## Proteome of formatotrophic Escherichia coli strain K4e engineered for mevalonate production [1-331 of 1326]

K4e is an engineered Escherichia coli strain that obtains its carbon and energy from formate through the synthetic reductive glycine pathway. It relies on an NAD-dependent formate dehydrogenase from Pseudomonas sp. (psFDH) to generate energy from formate. Here it carries a plasmid encoding a heterologous mevalonate pathway, induced with IPTG, and cells were sampled during mevalonate production on formate with a little glucose.

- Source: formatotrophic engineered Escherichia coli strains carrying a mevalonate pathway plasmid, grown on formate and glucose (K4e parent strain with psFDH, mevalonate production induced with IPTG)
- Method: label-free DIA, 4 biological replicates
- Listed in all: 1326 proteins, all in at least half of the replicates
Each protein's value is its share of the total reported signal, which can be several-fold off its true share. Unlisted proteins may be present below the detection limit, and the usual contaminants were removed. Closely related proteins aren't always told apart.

Acetyl-CoA acetyltransferase (atoB): 7.3%; Elongation factor Tu 1 (tufA): 4.6%; Beta-galactosidase (lacZ): 3.9%; Hydroxymethylglutaryl-CoA synthase (ERG13): 3.4%; Glutamate decarboxylase beta (gadB): 3%; Outer membrane protein A (ompA): 2.8%; DNA protection during starvation protein (dps): 1.6%; Glycine dehydrogenase (decarboxylating) (gcvP): 1.5%; 3-hydroxy-3-methylglutaryl coenzyme A reductase (Daci_0287): 1.4%; Chaperone protein DnaK (dnaK): 1.4%; Aminomethyltransferase (gcvT): 1.4%; D-tagatose-1,6-bisphosphate aldolase subunit GatZ (gatZ): 1.3%; Formate acetyltransferase 1 (pflB): 1.2%; D-tagatose-1,6-bisphosphate aldolase subunit GatY (gatY): 1.1%; Chaperone protein ClpB (clpB): 1.1%; 60 kDa chaperonin (groL): 1%; Glyceraldehyde-3-phosphate dehydrogenase A (gapA): 1%; Enolase (eno): 0.8%; Aldehyde-alcohol dehydrogenase (adhE): 0.79%; Elongation factor G (fusA): 0.73%; Malate dehydrogenase (mdh): 0.73%; Periplasmic dipeptide transport protein (dppA): 0.71%; Outer membrane protein C (ompC): 0.7%; L-serine dehydratase 1 (sdaA): 0.68%; Lactaldehyde dehydrogenase (aldA): 0.61%; Pyruvate kinase I (pykF): 0.56%; Adenylosuccinate synthetase (purA): 0.51%.
Isocitrate dehydrogenase (icd): 0.5%; 2,3-bisphosphoglycerate-dependent phosphoglycerate mutase (gpmA): 0.5%; Phosphoglycerate kinase (pgk): 0.45%; Universal stress protein A (uspA): 0.45%; Catalase HPII (katE): 0.45%; Transaldolase A (talA): 0.44%; DNA-directed RNA polymerase subunit beta' (rpoC): 0.41%; Serine hydroxymethyltransferase (glyA): 0.4%; Pyruvate dehydrogenase E1 component (aceE): 0.39%; Succinyl-CoA ligase (sucC): 0.39%; DNA-directed RNA polymerase subunit beta (rpoB): 0.39%; Trigger factor (tig): 0.38%; Elongation factor Ts (tsf): 0.36%; Alkyl hydroperoxide reductase subunit C (ahpC): 0.34%; Cysteine synthase A (cysK): 0.34%; ATP synthase subunit alpha (atpA): 0.33%; 10 kDa chaperonin (groS): 0.33%; 50S ribosomal protein L5 (rplE): 0.32%; ATP synthase subunit beta (atpD): 0.31%; Outer membrane protein X (ompX): 0.31%; Chaperone protein HtpG (htpG): 0.31%; Aconitate hydratase 2 (acnB): 0.3%; 5-methyltetrahydropteroyltriglutamate--homocysteine methyltransferase (metE): 0.29%; 3-keto-L-gulonate-6-phosphate decarboxylase UlaD (ulaD): 0.29%; Aconitate hydratase 1 (acnA): 0.29%; Citrate synthase (gltA): 0.29%; 50S ribosomal protein L2 (rplB): 0.28%.
30S ribosomal protein S1 (rpsA): 0.28%; 3-oxoacyl-[acyl-carrier-protein] synthase 1 (fabB): 0.28%; Pyruvate dehydrogenase [ubiquinone] (poxB): 0.27%; DNA-directed RNA polymerase subunit alpha (rpoA): 0.27%; Bacterioferritin (bfr): 0.27%; 50S ribosomal protein L9 (rplI): 0.26%; Aldehyde reductase YahK (yahK): 0.26%; Succinyl-CoA ligase (sucD): 0.26%; Glycine--tRNA ligase beta subunit (glyS): 0.26%; Phosphoenolpyruvate synthase (ppsA): 0.25%; Leu/Ile/Val-binding protein (livJ): 0.24%; Dihydrolipoyl dehydrogenase (lpdA): 0.24%; 30S ribosomal protein S4 (rpsD): 0.24%; Ketol-acid reductoisomerase (ilvC): 0.24%; Uncharacterized protein YgaU (ygaU): 0.24%; Fructose-bisphosphate aldolase class 1 (fbaB): 0.24%; Malate synthase A (aceB): 0.24%; 50S ribosomal protein L1 (rplA): 0.23%; Phosphoenolpyruvate carboxykinase (pckA): 0.23%; Periplasmic oligopeptide-binding protein (oppA): 0.23%; NAD(P) transhydrogenase subunit alpha (pntA): 0.22%; Peroxiredoxin OsmC (osmC): 0.22%; 50S ribosomal protein L6 (rplF): 0.22%; Catalase-peroxidase (katG): 0.22%; Phosphoenolpyruvate carboxylase (ppc): 0.22%; Glucose-specific phosphotransferase enzyme IIA component (crr): 0.21%; Lactose operon repressor (lacI): 0.21%.
Glycine cleavage system H protein (gcvH): 0.21%; Polyribonucleotide nucleotidyltransferase (pnp): 0.21%; Succinate dehydrogenase flavoprotein subunit (sdhA): 0.21%; Protein translocase subunit SecA (secA): 0.21%; 50S ribosomal protein L10 (rplJ): 0.2%; Superoxide dismutase (sodA): 0.2%; 2-oxoglutarate dehydrogenase E1 component (sucA): 0.2%; 2-isopropylmalate synthase (leuA): 0.2%; ATP-dependent protease ATPase subunit HslU (hslU): 0.19%; Aldehyde dehydrogenase B (aldB): 0.19%; 30S ribosomal protein S5 (rpsE): 0.19%; NADP-dependent malic enzyme (maeB): 0.19%; Fructose-bisphosphate aldolase class 2 (fbaA): 0.19%; 30S ribosomal protein S3 (rpsC): 0.18%; Acyl carrier protein (acpP): 0.18%; Phosphoenolpyruvate-protein phosphotransferase (ptsI): 0.18%; Dihydrolipoyllysine-residue succinyltransferase component of 2-oxoglutarate dehydrogenase complex (sucB): 0.18%; 30S ribosomal protein S2 (rpsB): 0.18%; Inorganic pyrophosphatase (ppa): 0.18%; Alcohol dehydrogenase, propanol-preferring (adhP): 0.17%; DNA-binding protein H-NS (hns): 0.17%; Dihydrolipoyllysine-residue acetyltransferase component of pyruvate dehydrogenase complex (aceF): 0.17%; Acid stress chaperone HdeB (hdeB): 0.16%; Inosine-5'-monophosphate dehydrogenase (guaB): 0.16%; Outer membrane protein slp (slp): 0.16%; 30S ribosomal protein S7 (rpsG): 0.16%; Protein GrpE (grpE): 0.16%.
Enoyl-[acyl-carrier-protein] reductase (fabI): 0.16%; Aspartate--tRNA ligase (aspS): 0.15%; 30S ribosomal protein S10 (rpsJ): 0.15%; D-methionine-binding lipoprotein MetQ (metQ): 0.15%; 50S ribosomal protein L17 (rplQ): 0.15%; Cysteine desulfurase IscS (iscS): 0.15%; Glucose-6-phosphate isomerase (pgi): 0.15%; Triosephosphate isomerase (tpiA): 0.15%; Outer membrane protein assembly factor BamA (bamA): 0.15%; Transaldolase B (talB): 0.15%; Transketolase 2 (tktB): 0.15%; Outer membrane protein F (ompF): 0.15%; 50S ribosomal protein L15 (rplO): 0.15%; 6-phosphogluconate dehydrogenase, decarboxylating (gnd): 0.14%; Phosphate acetyltransferase (pta): 0.14%; Aerobic respiration control protein ArcA (arcA): 0.14%; L-ribulose-5-phosphate 4-epimerase UlaF (ulaF): 0.14%; Galactitol-specific phosphotransferase enzyme IIA component (gatA): 0.14%; Protease 7 (ompT): 0.14%; 30S ribosomal protein S6 (rpsF): 0.13%; Ribose-phosphate pyrophosphokinase (prs): 0.13%; 50S ribosomal protein L25 (rplY): 0.13%; Probable glutamate/gamma-aminobutyrate antiporter (gadC): 0.13%; Integration host factor subunit alpha (ihfA): 0.13%; Translation initiation factor IF-2 (infB): 0.13%; 3-oxoacyl-[acyl-carrier-protein] reductase FabG (fabG): 0.13%; Aspartate aminotransferase (aspC): 0.13%.
DNA-binding protein HU-alpha (hupA): 0.13%; Phosphoserine aminotransferase (serC): 0.13%; Isoleucine--tRNA ligase (ileS): 0.13%; Transketolase 1 (tktA): 0.13%; Cold shock-like protein CspC (cspC): 0.13%; cAMP-activated global transcriptional regulator CRP (crp): 0.13%; Oligopeptidase A (prlC): 0.13%; ATP-dependent zinc metalloprotease FtsH (ftsH): 0.13%; 50S ribosomal protein L3 (rplC): 0.12%; Ribonuclease E (rne): 0.12%; Asparagine--tRNA ligase (asnS): 0.12%; Pyruvate kinase II (pykA): 0.12%; Protein YdgA (ydgA): 0.12%; Acetolactate synthase isozyme 1 large subunit (ilvB): 0.12%; ADP-L-glycero-D-manno-heptose-6-epimerase (hldD): 0.12%; NAD(P)H dehydrogenase (quinone) (wrbA): 0.12%; 50S ribosomal protein L13 (rplM): 0.12%; 50S ribosomal protein L4 (rplD): 0.12%; 30S ribosomal protein S8 (rpsH): 0.12%; Serine--tRNA ligase (serS): 0.12%; Alanine--tRNA ligase (alaS): 0.11%; GMP synthase [glutamine-hydrolyzing] (guaA): 0.11%; Galactitol-1-phosphate 5-dehydrogenase (gatD): 0.11%; Threonine--tRNA ligase (thrS): 0.11%; Curved DNA-binding protein (cbpA): 0.11%; Transcription termination factor Rho (rho): 0.11%; Peptidase B (pepB): 0.11%.
Leucine--tRNA ligase (leuS): 0.11%; 30S ribosomal protein S13 (rpsM): 0.11%; Enamine/imine deaminase (ridA): 0.11%; Thiol peroxidase (tpx): 0.11%; DNA-binding protein HU-beta (hupB): 0.11%; 3-isopropylmalate dehydrogenase (leuB): 0.11%; 50S ribosomal protein L7/L12 (rplL): 0.11%; Proline--tRNA ligase (proS): 0.11%; Stringent starvation protein A (sspA): 0.11%; Uncharacterized protein YeaG (yeaG): 0.11%; Osmotically-inducible lipoprotein E (osmE): 0.11%; 3-hydroxydecanoyl-[acyl-carrier-protein] dehydratase (fabA): 0.11%; Transcription termination/antitermination protein NusA (nusA): 0.11%; Methionine--tRNA ligase (metG): 0.1%; 50S ribosomal protein L21 (rplU): 0.1%; Adenylate kinase (adk): 0.1%; 3-isopropylmalate dehydratase large subunit (leuC): 0.1%; Outer membrane protein TolC (tolC): 0.1%; 50S ribosomal protein L11 (rplK): 0.099%; Phosphopentomutase (deoB): 0.099%; Aminopeptidase N (pepN): 0.098%; Glutaredoxin-2 (grxB): 0.098%; Quinone oxidoreductase 1 (qorA): 0.097%; Cytosol non-specific dipeptidase (pepD): 0.097%; NADP-dependent 3-hydroxy acid dehydrogenase YdfG (ydfG): 0.096%; 50S ribosomal protein L22 (rplV): 0.096%; Acetyl-coenzyme A synthetase (acs): 0.096%.
Phosphoribosylaminoimidazole-succinocarboxamide synthase (purC): 0.095%; Rod shape-determining protein MreB (mreB): 0.095%; Glutamine-binding periplasmic protein (glnH): 0.094%; tRNA-modifying protein YgfZ (ygfZ): 0.093%; Osmotically-inducible protein Y (osmY): 0.093%; Aspartate-semialdehyde dehydrogenase (asd): 0.093%; Glutamine--tRNA ligase (glnS): 0.093%; 30S ribosomal protein S9 (rpsI): 0.092%; Alkyl hydroperoxide reductase subunit F (ahpF): 0.092%; Glutamate decarboxylase alpha (gadA): 0.091%; NAD(P) transhydrogenase subunit beta (pntB): 0.091%; FKBP-type peptidyl-prolyl cis-trans isomerase FkpA (fkpA): 0.09%; Cystine-binding periplasmic protein (fliY): 0.09%; NADP-specific glutamate dehydrogenase (gdhA): 0.089%; NH(3)-dependent NAD(+) synthetase (nadE): 0.089%; Probable L,D-transpeptidase YnhG (ynhG): 0.088%; Ribosome-recycling factor (frr): 0.088%; Lysine--tRNA ligase (lysS): 0.087%; Molybdenum cofactor biosynthesis protein B (moaB): 0.086%; PhoH-like protein (ybeZ): 0.086%; Purine nucleoside phosphorylase DeoD-type (deoD): 0.085%; Leucine-responsive regulatory protein (lrp): 0.085%; Malate synthase G (glcB): 0.085%; 50S ribosomal protein L19 (rplS): 0.084%; 30S ribosomal protein S19 (rpsS): 0.083%; Thiosulfate-binding protein (cysP): 0.083%; Pantothenate synthetase (panC): 0.083%.
50S ribosomal protein L18 (rplR): 0.083%; Acetyl-coenzyme A carboxylase carboxyl transferase subunit beta (accD): 0.083%; 30S ribosomal protein S11 (rpsK): 0.082%; Phenylalanine--tRNA ligase beta subunit (pheT): 0.082%; Glucose-6-phosphate 1-dehydrogenase (zwf): 0.081%; Septum site-determining protein MinD (minD): 0.081%; DNA topoisomerase 1 (topA): 0.081%; Bifunctional aspartokinase/homoserine dehydrogenase 1 (thrA): 0.081%; Universal stress protein G (uspG): 0.081%; 2,3,4,5-tetrahydropyridine-2,6-dicarboxylate N-succinyltransferase (dapD): 0.081%; 30S ribosomal protein S18 (rpsR): 0.08%; PTS system mannose-specific EIIAB component (manX): 0.08%; Peptidoglycan-associated lipoprotein (pal): 0.079%; Uncharacterized oxidoreductase YghA (yghA): 0.079%; L-glyceraldehyde 3-phosphate reductase (gpr): 0.079%; Uncharacterized protein YqjD (yqjD): 0.079%; Protein YdgH (ydgH): 0.079%; Valine--tRNA ligase (valS): 0.078%; Uncharacterized ABC transporter ATP-binding protein YjjK (yjjK): 0.078%; Uncharacterized lipoprotein YbaY (ybaY): 0.078%; FKBP-type peptidyl-prolyl cis-trans isomerase SlyD (slyD): 0.078%; Chaperone SurA (surA): 0.078%; Succinate dehydrogenase iron-sulfur subunit (sdhB): 0.078%; DNA gyrase subunit A (gyrA): 0.078%; 6-phosphofructokinase isozyme 1 (pfkA): 0.077%; Phosphoribosylformylglycinamidine synthase (purL): 0.077%; 50S ribosomal protein L14 (rplN): 0.077%.
UPF0234 protein YajQ (yajQ): 0.077%; Acetate kinase (ackA): 0.077%; UPF0337 protein YjbJ (yjbJ): 0.075%; Uncharacterized protein YhjG (yhjG): 0.075%; Glutamine synthetase (glnA): 0.074%; Cold shock-like protein CspE (cspE): 0.074%; FKBP-type 22 kDa peptidyl-prolyl cis-trans isomerase (fklB): 0.074%; ATP-dependent Clp protease proteolytic subunit (clpP): 0.073%; Superoxide dismutase (sodB): 0.073%; UTP--glucose-1-phosphate uridylyltransferase (galF): 0.073%; Glutamate/aspartate periplasmic-binding protein (gltI): 0.073%; Phosphoheptose isomerase (gmhA): 0.073%; Putative reactive intermediate deaminase TdcF (tdcF): 0.072%; 30S ribosomal protein S12 (rpsL): 0.071%; Cytochrome bd-I ubiquinol oxidase subunit 1 (cydA): 0.071%; Lysine-arginine-ornithine-binding periplasmic protein (argT): 0.07%; Glucose-1-phosphate thymidylyltransferase 1 (rmlA1): 0.069%; Argininosuccinate synthase (argG): 0.069%; Uncharacterized protein YcaC (ycaC): 0.069%; Putative NAD(P)H nitroreductase YdjA (ydjA): 0.069%; Deoxyribose-phosphate aldolase (deoC): 0.069%; DNA gyrase subunit B (gyrB): 0.068%; Acetyl-coenzyme A carboxylase carboxyl transferase subunit alpha (accA): 0.068%; 3-methyl-2-oxobutanoate hydroxymethyltransferase (panB): 0.067%; Sulfite reductase (cysI): 0.067%; Universal stress protein F (uspF): 0.065%; 50S ribosomal protein L16 (rplP): 0.065%.
Succinate-semialdehyde dehydrogenase (gabD): 0.065%; Regulator of ribonuclease activity A (rraA): 0.064%; Phosphoribosylglycinamide formyltransferase 2 (purT): 0.064%; Glycine--tRNA ligase alpha subunit (glyQ): 0.064%; HTH-type transcriptional repressor PurR (purR): 0.064%; Glutamate--tRNA ligase (gltX): 0.063%; UPF0325 protein YaeH (yaeH): 0.063%; ATP-dependent RNA helicase RhlB (rhlB): 0.063%; Aspartate carbamoyltransferase catalytic chain (pyrB): 0.063%; D-ribose-binding periplasmic protein (rbsB): 0.063%; Alpha-galactosidase (melA): 0.063%; Molecular chaperone Hsp31 and glyoxalase 3 (hchA): 0.063%; Phosphoglucosamine mutase (glmM): 0.063%; 50S ribosomal protein L29 (rpmC): 0.062%; Outer membrane lipoprotein SlyB (slyB): 0.062%; Peptidyl-prolyl cis-trans isomerase B (ppiB): 0.062%; Phosphoglucomutase (pgm): 0.062%; Aromatic-amino-acid aminotransferase (tyrB): 0.061%; Histidine--tRNA ligase (hisS): 0.061%; GTP-binding protein TypA/BipA (typA): 0.061%; Uncharacterized oxidoreductase YajO (yajO): 0.061%; D-lactate dehydrogenase (ldhA): 0.061%; NADH-quinone oxidoreductase subunit C/D (nuoC): 0.06%; Inner membrane protein YhcB (yhcB): 0.06%; 4-aminobutyrate aminotransferase GabT (gabT): 0.06%; S-adenosylmethionine synthase (metK): 0.06%; NADH-quinone oxidoreductase subunit G (nuoG): 0.059%.
Uridine phosphorylase (udp): 0.059%; Galactoside O-acetyltransferase (lacA): 0.058%; 30S ribosomal protein S15 (rpsO): 0.058%; Peptide chain release factor 2 (prfB): 0.057%; Adenylosuccinate lyase (purB): 0.057%; NADPH-dependent curcumin reductase (curA): 0.056%; 50S ribosomal protein L20 (rplT): 0.056%; D-alanyl-D-alanine carboxypeptidase DacC (dacC): 0.056%; Modulator of FtsH protease HflK (hflK): 0.056%; UPF0304 protein YfbU (yfbU): 0.056%; Protein PmbA (pmbA): 0.056%; Glutathione S-transferase GstB (gstB): 0.055%; Protein RecA (recA): 0.055%; Putrescine-binding periplasmic protein (potF): 0.055%; ATP synthase gamma chain (atpG): 0.054%; Integration host factor subunit beta (ihfB): 0.054%; Glucose-1-phosphatase (agp): 0.054%; 3-oxoacyl-[acyl-carrier-protein] synthase 3 (fabH): 0.054%; Transcriptional regulatory protein OmpR (ompR): 0.054%; Spermidine/putrescine-binding periplasmic protein (potD): 0.053%; ATP-dependent Clp protease ATP-binding subunit ClpA (clpA): 0.053%; D-lactate dehydrogenase (dld): 0.053%; 50S ribosomal protein L24 (rplX): 0.053%; Uncharacterized protein YggE (yggE): 0.053%; Modulator of FtsH protease HflC (hflC): 0.053%; 30S ribosomal protein S20 (rpsT): 0.052%; Carbamoyl-phosphate synthase large chain (carB): 0.052%.
Glutathione S-transferase GstA (gstA): 0.052%; Glutamate synthase (gltB): 0.052%; RNA polymerase sigma factor RpoD (rpoD): 0.052%; UPF0265 protein YeeX (yeeX): 0.051%; Uncharacterized lipoprotein YbjP (ybjP): 0.051%; Alcohol dehydrogenase YqhD (yqhD): 0.051%; Probable pyruvate-flavodoxin oxidoreductase (ydbK): 0.051%.

The three mevalonate pathway enzymes rank among the most abundant proteins: acetyl-CoA acetyltransferase (atoB), yeast HMG-CoA synthase (ERG13) and a bacterial HMG-CoA reductase. Glycine cleavage system proteins (gcvP, gcvT), which run in reverse in the reductive glycine pathway, are also highly ranked. Beta-galactosidase (lacZ) is prominent, consistent with IPTG induction of lac-controlled expression.